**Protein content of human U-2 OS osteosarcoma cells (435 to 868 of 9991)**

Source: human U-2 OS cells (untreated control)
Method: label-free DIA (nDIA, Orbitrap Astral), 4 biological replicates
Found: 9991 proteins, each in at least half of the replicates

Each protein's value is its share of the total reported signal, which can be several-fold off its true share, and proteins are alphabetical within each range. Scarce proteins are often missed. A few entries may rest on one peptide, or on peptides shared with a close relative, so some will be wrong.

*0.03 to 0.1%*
ABCF1, ATP-binding cassette sub-family F member 1
ACAT1, Acetyl-CoA acetyltransferase, mitochondrial
ACLY, ATP-citrate synthase
ACTR3B, Actin-related protein 3B
ADH5, Alcohol dehydrogenase class-3
AHCYL1, S-adenosylhomocysteine hydrolase-like protein 1
AIMP2, Aminoacyl tRNA synthase complex-interacting multifunctional protein 2
AMPD3, AMP deaminase 3
ANP32A, Acidic leucine-rich nuclear phosphoprotein 32 family member A
ANXA11, Annexin A11
ATIC, Bifunctional purine biosynthesis protein ATIC
ATP1A2, Sodium/potassium-transporting ATPase subunit alpha-2
ATP5MF, ATP synthase F(0) complex subunit f, mitochondrial
ATP5MK, ATP synthase F(0) complex subunit k, mitochondrial
ATP5PB, ATP synthase peripheral stalk subunit b, mitochondrial
ATP5PO, ATP synthase peripheral stalk subunit OSCP, mitochondrial
BLMH, Bleomycin hydrolase
BLVRA, Biliverdin reductase A
BZW1, eIF5-mimic protein 2
C1QBP, Complement component 1 Q subcomponent-binding protein, mitochondrial
CAND1, Cullin-associated NEDD8-dissociated protein 1
CAPN1, Calpain-1 catalytic subunit
CBX3, Chromobox protein homolog 3
CDC37, Hsp90 co-chaperone Cdc37
CDK1, Cyclin-dependent kinase 1
CLTA, Clathrin light chain A
CLTCL1, Clathrin heavy chain 2
CNDP2, Cytosolic non-specific dipeptidase
CNN2, Calponin-2
CNN3, Calponin-3
CNPY2, Protein canopy homolog 2
COPA, Coatomer subunit alpha
COX5A, Cytochrome c oxidase subunit 5A, mitochondrial
CSRP1, Cysteine and glycine-rich protein 1
CYB5B, Cytochrome b5 type B
CYCS, Cytochrome c
DDB1, DNA damage-binding protein 1
DDX1, ATP-dependent RNA helicase DDX1
DDX17, Probable ATP-dependent RNA helicase DDX17
DDX21, Nucleolar RNA helicase 2
DLST, Dihydrolipoyllysine-residue succinyltransferase component of 2-oxoglutarate dehydrogenase complex, mitochondrial
DNM1L, Dynamin-1-like protein
DPYSL2, Dihydropyrimidinase-related protein 2
DPYSL3, Dihydropyrimidinase-related protein 3
DSTN, Destrin
DTYMK, Thymidylate kinase
EBF2, Transcription factor COE2
EIF3C, Eukaryotic translation initiation factor 3 subunit C
EIF3J, Eukaryotic translation initiation factor 3 subunit J
EIF4G1, Eukaryotic translation initiation factor 4 gamma 1
EIF4H, Eukaryotic translation initiation factor 4H
EIF5, Eukaryotic translation initiation factor 5
EIF5B, Eukaryotic translation initiation factor 5B
ELAVL1, ELAV-like protein 1
ESYT1, Extended synaptotagmin-1
ETF1, Eukaryotic peptide chain release factor subunit 1
ETFA, Electron transfer flavoprotein subunit alpha, mitochondrial
ETFB, Electron transfer flavoprotein subunit beta
FAU, Ubiquitin-like FUBI-ribosomal protein eS30 fusion protein
FBL, rRNA 2'-O-methyltransferase fibrillarin
FH, Fumarate hydratase, mitochondrial
FKBP1A, Peptidyl-prolyl cis-trans isomerase FKBP1A
G3BP1, Ras GTPase-activating protein-binding protein 1
GART, Trifunctional purine biosynthetic protein adenosine-3
GET3, ATPase GET3
GLS, Glutaminase kidney isoform, mitochondrial
GNB2, Guanine nucleotide-binding protein G(I)/G(S)/G(T) subunit beta-2
H1-1, Histone H1.1
H1-10, Histone H1.10
H2AC21, Histone H2A type 2-B
HADHA, Trifunctional enzyme subunit alpha, mitochondrial
HM13, Signal peptide peptidase
HMGB2, High mobility group protein B2
HMGCS2, Hydroxymethylglutaryl-CoA synthase, mitochondrial
HNRNPAB, Heterogeneous nuclear ribonucleoprotein A/B
HNRNPF, Heterogeneous nuclear ribonucleoprotein F
HYOU1, Hypoxia up-regulated protein 1
IPO5, Importin-5
JPT2, Jupiter microtubule associated homolog 2
KATNAL2, Katanin p60 ATPase-containing subunit A-like 2
LMNB2, Lamin-B2
LRRC59, Leucine-rich repeat-containing protein 59
MACROH2A1, Core histone macro-H2A.1
MAGOHB, Protein mago nashi homolog 2
MAPK1IP1L, MAPK-interacting and spindle-stabilizing protein-like
MAT2A, S-adenosylmethionine synthase isoform type-2
MCM2, DNA replication licensing factor MCM2
MCM4, DNA replication licensing factor MCM4
MCM6, DNA replication licensing factor MCM6
MCM7, DNA replication licensing factor MCM7
MKI67, Proliferation marker protein Ki-67
MRPS27, Small ribosomal subunit protein mS27
MYL9, Myosin regulatory light polypeptide 9
NPEPPS, Puromycin-sensitive aminopeptidase
NQO1, NAD(P)H dehydrogenase [quinone] 1
NUDT21, Cleavage and polyadenylation specificity factor subunit 5
OLA1, Obg-like ATPase 1
OTUB1, Ubiquitin thioesterase OTUB1
PABPN1, Polyadenylate-binding protein 2
PARP1, Poly [ADP-ribose] polymerase 1
PCMT1, Protein-L-isoaspartate(D-aspartate) O-methyltransferase
PCNA, Proliferating cell nuclear antigen
PDCD6IP, Programmed cell death 6-interacting protein
PEPD, Xaa-Pro dipeptidase
PFDN1, Prefoldin subunit 1
PFDN2, Prefoldin subunit 2
PRKCSH, Glucosidase 2 subunit beta
PSMA2, Proteasome subunit alpha type-2
PSMB1, Proteasome subunit beta type-1
PSMC4, 26S proteasome regulatory subunit 6B
PSMD1, 26S proteasome non-ATPase regulatory subunit 1
PSMD11, 26S proteasome non-ATPase regulatory subunit 11
PSMD2, 26S proteasome non-ATPase regulatory subunit 2
PSMD4, 26S proteasome non-ATPase regulatory subunit 4
PSMD7, 26S proteasome non-ATPase regulatory subunit 7
PSME1, Proteasome activator complex subunit 1
PSME3, Proteasome activator complex subunit 3
PSPH, Phosphoserine phosphatase
PUF60, Poly(U)-binding-splicing factor PUF60
RAB1A, Ras-related protein Rab-1A
RAC1, Ras-related C3 botulinum toxin substrate 1
RAD23B, UV excision repair protein RAD23 homolog B
RBBP4, Histone-binding protein RBBP4
RBM3, RNA-binding protein 3
RBM8A, RNA-binding protein 8A
RPL18A, Large ribosomal subunit protein eL20
RPL32, Large ribosomal subunit protein eL32
RPL34, Large ribosomal subunit protein eL34
RPLP1, Large ribosomal subunit protein P1
RPS10P5, Putative ribosomal protein eS10-like
RPS12, Small ribosomal subunit protein eS12
RPS15, Small ribosomal subunit protein uS19
RPS27, Small ribosomal subunit protein eS27
RTCB, RNA-splicing ligase RtcB homolog
RTN4, Reticulon-4
RUVBL2, RuvB-like 2
S100A13, Protein S100-A13
SAR1A, Small COPII coat GTPase SAR1A
SARS1, Serine--tRNA ligase, cytoplasmic
SEC61A1, Protein transport protein Sec61 subunit alpha isoform 1
SEPTIN11, Septin-11
SEPTIN9, Septin-9
SET, Protein SET
SF3B1, Splicing factor 3B subunit 1
SF3B3, Splicing factor 3B subunit 3
SNRNP70, U1 small nuclear ribonucleoprotein 70 kDa
SNRPA1, U2 small nuclear ribonucleoprotein A'
SNRPD2, Small nuclear ribonucleoprotein Sm D2
SNRPN, Small nuclear ribonucleoprotein-associated protein N
SPCS1, Signal peptidase complex subunit 1
SRM, Spermidine synthase
SRP14, Signal recognition particle 14 kDa protein
SRSF6, Serine/arginine-rich splicing factor 6
SRSF9, Serine/arginine-rich splicing factor 9
SSR1, Translocon-associated protein subunit alpha
TARS1, Threonine--tRNA ligase 1, cytoplasmic
TFRC, Transferrin receptor protein 1
TRIM28, Transcription intermediary factor 1-beta
U2AF2, Splicing factor U2AF 65 kDa subunit
UBE2K, Ubiquitin-conjugating enzyme E2 K
UBE2L3, Ubiquitin-conjugating enzyme E2 L3
UBE2V1, Ubiquitin-conjugating enzyme E2 variant 1
UQCR10, Cytochrome b-c1 complex subunit 9
UQCRC1, Cytochrome b-c1 complex subunit 1, mitochondrial
USP14, Ubiquitin carboxyl-terminal hydrolase 14
USP5, Ubiquitin carboxyl-terminal hydrolase 5
VARS1, Valine--tRNA ligase
VAT1, Synaptic vesicle membrane protein VAT-1 homolog
VPS26A, Vacuolar protein sorting-associated protein 26A
YARS1, Tyrosine--tRNA ligase, cytoplasmic
YWHAH, 14-3-3 protein eta

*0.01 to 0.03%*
AARS1, Alanine--tRNA ligase, cytoplasmic
ABHD14B, Putative protein-lysine deacylase ABHD14B
ACADVL, Very long-chain specific acyl-CoA dehydrogenase, mitochondrial
ACAT2, Acetyl-CoA acetyltransferase, cytosolic
ACO2, Aconitate hydratase, mitochondrial
ACOT7, Cytosolic acyl coenzyme A thioester hydrolase
ACP1, Low molecular weight phosphotyrosine protein phosphatase
ACTR1A, Alpha-centractin
ACTR2, Actin-related protein 2
ACTR3, Actin-related protein 3
ADRM1, Proteasomal ubiquitin receptor ADRM1
ADSL, Adenylosuccinate lyase
ADSS2, Adenylosuccinate synthetase isozyme 2
AIMP1, Aminoacyl tRNA synthase complex-interacting multifunctional protein 1
AK1, Adenylate kinase isoenzyme 1
AK2, Adenylate kinase 2, mitochondrial
AKR1B1, Aldo-keto reductase family 1 member B1
ALDH18A1, Delta-1-pyrroline-5-carboxylate synthase
ALDH7A1, Alpha-aminoadipic semialdehyde dehydrogenase
ALDH9A1, 4-trimethylaminobutyraldehyde dehydrogenase
ANXA3, Annexin A3
AP1B1, AP-1 complex subunit beta-1
AP2A1, AP-2 complex subunit alpha-1
ARCN1, Coatomer subunit delta
ARL3, ADP-ribosylation factor-like protein 3
ARPC2, Actin-related protein 2/3 complex subunit 2
ASNS, Asparagine synthetase [glutamine-hydrolyzing]
ATAD3A, ATPase family AAA domain-containing protein 3A
ATP5ME, ATP synthase F(0) complex subunit e, mitochondrial
ATP5MG, ATP synthase F(0) complex subunit g, mitochondrial
ATP5PD, ATP synthase peripheral stalk subunit d, mitochondrial
BCAP31, B-cell receptor-associated protein 31
BCLAF1, Bcl-2-associated transcription factor 1
BSG, Basigin
BTF3, Transcription factor BTF3
BZW2, eIF5-mimic protein 1
CAD, Multifunctional protein CAD
CALD1, Caldesmon
CAPN2, Calpain-2 catalytic subunit
CAPNS1, Calpain small subunit 1
CBR1, Carbonyl reductase [NADPH] 1
CCAR2, Cell cycle and apoptosis regulator protein 2
CD44, CD44 antigen
CDV3, Protein CDV3 homolog
CHCHD3, MICOS complex subunit MIC19
CHD4, Chromodomain-helicase-DNA-binding protein 4
COA6, Cytochrome c oxidase assembly factor 6 homolog
COPB1, Coatomer subunit beta
COPB2, Coatomer subunit beta'
CORO1C, Coronin-1C
COX7A2, Cytochrome c oxidase subunit 7A2, mitochondrial
COX7C, Cytochrome c oxidase subunit 7C, mitochondrial
CPNE1, Copine-1
CPOX, Oxygen-dependent coproporphyrinogen-III oxidase, mitochondrial
CPSF6, Cleavage and polyadenylation specificity factor subunit 6
CRYZ, Quinone oxidoreductase
CSNK2A1, Casein kinase II subunit alpha
CTNNA1, Catenin alpha-1
CTSB, Cathepsin B
CTTN, Src substrate cortactin
CYC1, Cytochrome c1, heme protein, mitochondrial
CYFIP2, Cytoplasmic FMR1-interacting protein 2
CYRIB, CYFIP-related Rac1 interactor B
DCTN2, Dynactin subunit 2
DDT, D-dopachrome decarboxylase
DDX3X, ATP-dependent RNA helicase DDX3X
DDX47, Probable ATP-dependent RNA helicase DDX47
DDX50, ATP-dependent RNA helicase DDX50
DDX6, Probable ATP-dependent RNA helicase DDX6
DECR1, 2,4-dienoyl-CoA reductase [(3E)-enoyl-CoA-producing], mitochondrial
DEK, Protein DEK
DENND2A, DENN domain-containing protein 2A
DHX15, ATP-dependent RNA helicase DHX15
DLD, Dihydrolipoyl dehydrogenase, mitochondrial
DNAJA1, DnaJ homolog subfamily A member 1
DNAJB1, DnaJ homolog subfamily B member 1
DNAJB11, DnaJ homolog subfamily B member 11
DNAJC8, DnaJ homolog subfamily C member 8
DYNC1H1, Cytoplasmic dynein 1 heavy chain 1
EBNA1BP2, Probable rRNA-processing protein EBP2
ECHS1, Enoyl-CoA hydratase, mitochondrial
EDF1, Endothelial differentiation-related factor 1
EFHD2, EF-hand domain-containing protein D2
EIF1B, Eukaryotic translation initiation factor 1b
EIF2S3, Eukaryotic translation initiation factor 2 subunit 3
EIF3A, Eukaryotic translation initiation factor 3 subunit A
EIF3B, Eukaryotic translation initiation factor 3 subunit B
EIF3E, Eukaryotic translation initiation factor 3 subunit E
EIF3F, Eukaryotic translation initiation factor 3 subunit F
EIF3H, Eukaryotic translation initiation factor 3 subunit H
EIF3I, Eukaryotic translation initiation factor 3 subunit I
EIF3K, Eukaryotic translation initiation factor 3 subunit K
EIF3L, Eukaryotic translation initiation factor 3 subunit L
EIF4A3, Eukaryotic initiation factor 4A-III
ELOB, Elongin-B
ELOC, Elongin-C
EPRS1, Bifunctional glutamate/proline--tRNA ligase
ERO1A, ERO1-like protein alpha
FARSA, Phenylalanine--tRNA ligase alpha subunit
FARSB, Phenylalanine--tRNA ligase beta subunit
FBLL1, RNA 2'-O-methyltransferase FBLL1
FKBP3, Peptidyl-prolyl cis-trans isomerase FKBP3
G3BP2, Ras GTPase-activating protein-binding protein 2
GLOD4, Glyoxalase domain-containing protein 4
GNAI2, Guanine nucleotide-binding protein G(i) subunit alpha-2
GNAI3, Guanine nucleotide-binding protein G(i) subunit alpha-3
GRHPR, Glyoxylate reductase/hydroxypyruvate reductase
GSTM5, Glutathione S-transferase Mu 5
H1-0, Histone H1.0
HARS1, Histidine--tRNA ligase, cytoplasmic
HDAC1, Histone deacetylase 1
HDLBP, Vigilin
HIBADH, 3-hydroxyisobutyrate dehydrogenase, mitochondrial
HMGA1, High mobility group protein HMG-I/HMG-Y
HMGB3, High mobility group protein B3
HSD17B4, Peroxisomal multifunctional enzyme type 2
IDH1, Isocitrate dehydrogenase [NADP] cytoplasmic
IL18, Interleukin-18
KARS1, Lysine--tRNA ligase
KIF5B, Kinesin-1 heavy chain
KRT7, Keratin, type II cytoskeletal 7
LAMP1, Lysosome-associated membrane glycoprotein 1
LAP3, Cytosol aminopeptidase
LARS1, Leucine--tRNA ligase, cytoplasmic
LBR, Delta(14)-sterol reductase LBR
LMAN2, Vesicular integral-membrane protein VIP36
LUC7L2, Putative RNA-binding protein Luc7-like 2
MAPK1, Mitogen-activated protein kinase 1
MAPK15, Mitogen-activated protein kinase 15
MAPRE1, Microtubule-associated protein RP/EB family member 1
MARS1, Methionine--tRNA ligase, cytoplasmic
MCM3, DNA replication licensing factor MCM3
MCM5, DNA replication licensing factor MCM5
MTHFD2, Bifunctional methylenetetrahydrofolate dehydrogenase/cyclohydrolase, mitochondrial
MYDGF, Myeloid-derived growth factor
MYH14, Myosin-14
MYO1C, Unconventional myosin-Ic
NANS, N-acetylneuraminate-9-phosphate synthase
NARS1, Asparagine--tRNA ligase, cytoplasmic
NEDD8, Ubiquitin-like protein NEDD8
NMT1, Glycylpeptide N-tetradecanoyltransferase 1
NRAS, GTPase NRas
NUDC, Nuclear migration protein nudC
NUDT5, ADP-sugar pyrophosphatase
NUP93, Nuclear pore complex protein Nup93
NUTF2, Nuclear transport factor 2
OAT, Ornithine aminotransferase, mitochondrial
PAK1, Serine/threonine-protein kinase PAK 1
PBDC1, Protein PBDC1
PCNP, PEST proteolytic signal-containing nuclear protein
PDCD5, Programmed cell death protein 5
PDHA1, Pyruvate dehydrogenase E1 component subunit alpha, somatic form, mitochondrial
PDHB, Pyruvate dehydrogenase E1 component subunit beta, mitochondrial
PDXK, Pyridoxal kinase
PFDN5, Prefoldin subunit 5
PFDN6, Prefoldin subunit 6
PFKP, ATP-dependent 6-phosphofructokinase, platelet type
PFN2, Profilin-2
PGRMC2, Membrane-associated progesterone receptor component 2
PITPNB, Phosphatidylinositol transfer protein beta isoform
PLS3, Plastin-3
PPIH, Peptidyl-prolyl cis-trans isomerase H
PPM1G, Protein phosphatase 1G
PPME1, Protein phosphatase methylesterase 1
PPP1CB, Serine/threonine-protein phosphatase PP1-beta catalytic subunit
PPP2CA, Serine/threonine-protein phosphatase 2A catalytic subunit alpha isoform
PPT1, Palmitoyl-protein thioesterase 1
PRDX4, Peroxiredoxin-4
PRMT5, Protein arginine N-methyltransferase 5
PRPF19, Pre-mRNA-processing factor 19
PSAT1, Phosphoserine aminotransferase
PSMB3, Proteasome subunit beta type-3
PSMB5, Proteasome subunit beta type-5
PSMB7, Proteasome subunit beta type-7
PSMC2, 26S proteasome regulatory subunit 7
PSMC6, 26S proteasome regulatory subunit 10B
PSMD14, 26S proteasome non-ATPase regulatory subunit 14
PSMD3, 26S proteasome non-ATPase regulatory subunit 3
PSMD8, 26S proteasome non-ATPase regulatory subunit 8
PSMD9, 26S proteasome non-ATPase regulatory subunit 9
PSME2, Proteasome activator complex subunit 2
PSPC1, Paraspeckle component 1
PYCR1, Pyrroline-5-carboxylate reductase 1, mitochondrial
QARS1, Glutamine--tRNA ligase
RAB2A, Ras-related protein Rab-2A
RAB5C, Ras-related protein Rab-5C
RAB6B, Ras-related protein Rab-6B
RAD23A, UV excision repair protein RAD23 homolog A
RAP1B, Ras-related protein Rap-1b
RBBP7, Histone-binding protein RBBP7
RBM14, RNA-binding protein 14
RCC2, Protein RCC2
RPA1, Replication protein A 70 kDa DNA-binding subunit
RPL35, Large ribosomal subunit protein uL29
RPL36AL, Ribosomal protein eL42-like
RSL1D1, Ribosomal L1 domain-containing protein 1
RTRAF, RNA transcription, translation and transport factor protein
SAFB2, Scaffold attachment factor B2
SCRN1, Secernin-1
SEC11A, Signal peptidase complex catalytic subunit SEC11A
SEC22B, Vesicle-trafficking protein SEC22b
SEC31A, Protein transport protein Sec31A
SEC61B, Protein transport protein Sec61 subunit beta
SEC61G, Protein transport protein Sec61 subunit gamma
SEPTIN2, Septin-2
SEPTIN7, Septin-7
SF3A3, Splicing factor 3A subunit 3
SF3B2, Splicing factor 3B subunit 2
SFXN1, Sideroflexin-1
SGSM2, Small G protein signaling modulator 2
SH3BGRL, Adapter SH3BGRL
SH3BGRL3, SH3 domain-binding glutamic acid-rich-like protein 3
SLC1A5, Neutral amino acid transporter B(0)
SLITRK5, SLIT and NTRK-like protein 5
SMC2, Structural maintenance of chromosomes protein 2
SNRPB2, U2 small nuclear ribonucleoprotein B''
SNX3, Sorting nexin-3
SPTAN1, Spectrin alpha chain, non-erythrocytic 1
SPTBN1, Spectrin beta chain, non-erythrocytic 1
SRP72, Signal recognition particle subunit SRP72
SRRM2, Serine/arginine repetitive matrix protein 2
SRSF10, Serine/arginine-rich splicing factor 10
SSR4, Translocon-associated protein subunit delta
SSRP1, FACT complex subunit SSRP1
STAU1, Double-stranded RNA-binding protein Staufen homolog 1
STOML2, Stomatin-like protein 2, mitochondrial
SUGT1, Protein SGT1 homolog
SYNGR2, Synaptogyrin-2
TARDBP, TAR DNA-binding protein 43
TARS3, Threonine--tRNA ligase 2, cytoplasmic
TBCA, Tubulin-specific chaperone A
TCOF1, Treacle protein
TFG, Protein TFG
TGM2, Protein-glutamine gamma-glutamyltransferase 2
TIAL1, Nucleolysin TIAR
TMED10, Transmembrane emp24 domain-containing protein 10
TMED9, Transmembrane emp24 domain-containing protein 9
TMEM109, Voltage-gated monoatomic cation channel TMEM109
TMEM33, Transmembrane protein 33
TNPO1, Transportin-1
TOMM40, Mitochondrial import receptor subunit TOM40 homolog
TOP1, DNA topoisomerase 1
TOP2A, DNA topoisomerase 2-alpha
TRA2B, Transformer-2 protein homolog beta
TUBA3C/TUBA3D, Tubulin alpha-3C chain
TUBB3, Tubulin beta-3 chain
TWF1, Twinfilin-1
TWF2, Twinfilin-2
TXNL1, Thioredoxin-like protein 1
TYMS, Thymidylate synthase
U2AF1, Splicing factor U2AF 35 kDa subunit
U2SURP, U2 snRNP-associated SURP motif-containing protein
UBE2I, SUMO-conjugating enzyme UBC9
UBQLN2, Ubiquilin-2
UGDH, UDP-glucose 6-dehydrogenase
UQCC2, Ubiquinol-cytochrome c reductase complex assembly factor 2
UQCRC2, Cytochrome b-c1 complex subunit 2, mitochondrial
VPS35, Vacuolar protein sorting-associated protein 35
VPS4B, Vacuolar protein sorting-associated protein 4B
WARS1, Tryptophan--tRNA ligase, cytoplasmic
XPO1, Exportin-1
YBX3, Y-box-binding protein 3
ZNF207, BUB3-interacting and GLEBS motif-containing protein ZNF207